## Polar plasma metabolites in current smokers versus never-smokers from the COPDGene cohort (human)

COPDGene enrolled adults aged 45 to 80 with at least ten pack-years of smoking, plus age- and sex-matched never-smokers, to study chronic obstructive pulmonary disease. Plasma from two clinical centres, collected at the five-year visit, was profiled by an untargeted hydrophilic-interaction, negative-ion assay. Here current smokers, who include people with and without COPD, are compared with never-smokers.

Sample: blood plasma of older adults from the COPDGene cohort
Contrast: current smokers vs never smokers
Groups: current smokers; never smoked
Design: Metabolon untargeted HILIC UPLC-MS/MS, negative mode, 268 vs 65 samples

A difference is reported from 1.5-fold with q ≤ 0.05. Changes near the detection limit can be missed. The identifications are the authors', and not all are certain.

Of 77 compounds tested, none was higher and 2 lower in “current smokers” than in “never smoked”.

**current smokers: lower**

| metabolite | fold change | consistent replicates |
| --- | --- | --- |
| 2-Isopropylmalic acid | 2.2-fold | 225/268 |
| Galactonic acid | 1.8-fold | 206/268 |

2-Isopropylmalic acid is an intermediate of leucine synthesis in microbes and plants, so its lower level may reflect diet or gut microbes. Galactonic acid arises from the oxidation of galactose, which occurs in human metabolism as well as in microbes. This is an observational comparison, so differences in diet and other habits between smokers and never-smokers may contribute.